== Amino acids and related metabolites in uninoculated roots of a clubroot-susceptible Brassica napus line, day 1 ==

Roots of a clubroot-susceptible doubled-haploid Brassica napus line were harvested one day after mock treatment, with no pathogen applied. They were analysed by hydrophilic-interaction LC-MS in positive mode, and each sample pooled several seedlings. They provide the healthy reference for the susceptible genotype in a study of early responses to the clubroot pathogen Plasmodiophora brassicae.

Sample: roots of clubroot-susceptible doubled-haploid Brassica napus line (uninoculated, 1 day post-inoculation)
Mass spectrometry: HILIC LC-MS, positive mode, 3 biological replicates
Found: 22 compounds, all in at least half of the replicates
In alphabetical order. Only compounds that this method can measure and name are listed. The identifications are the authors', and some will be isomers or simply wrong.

2-Aminoadipic acid
Alanine
Asparagine
Aspartic acid
Betaine
Citrulline
Glutamine
Histidine
Homoserine
Isoleucine
Kynurenine
Leucine
Methionine
Phenylalanine
Proline
S-Adenosylhomocysteine
Sarcosine
Serine
Threonine
Tryptophan
Tyrosine
Valine

The compounds measured are a fixed set dominated by amino acids, including the stress-associated proline and the aromatic amino acids phenylalanine, tyrosine and tryptophan.